**RE59232p (CG7477), Drosophila melanogaster**

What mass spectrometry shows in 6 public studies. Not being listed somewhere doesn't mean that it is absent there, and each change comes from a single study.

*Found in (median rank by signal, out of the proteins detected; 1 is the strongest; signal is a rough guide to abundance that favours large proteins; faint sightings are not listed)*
  testis — #1400 of 5700 (1 study)
  prepupa — #1700 of 6900 (1 study)
  larva — #1500 of 5100 (2 studies, 890 to 2100)
  S2R+ cells — #1800 of 4200 (1 study)

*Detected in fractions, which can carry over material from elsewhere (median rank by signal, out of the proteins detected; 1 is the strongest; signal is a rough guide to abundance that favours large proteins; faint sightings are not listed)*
  embryo, nucleus — #740 of 3600 (1 study)

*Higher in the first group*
  P. entomophila infection (16 h) vs uninfected [dissected guts of adult female Drosophila melanogaster]: 2x (n=5)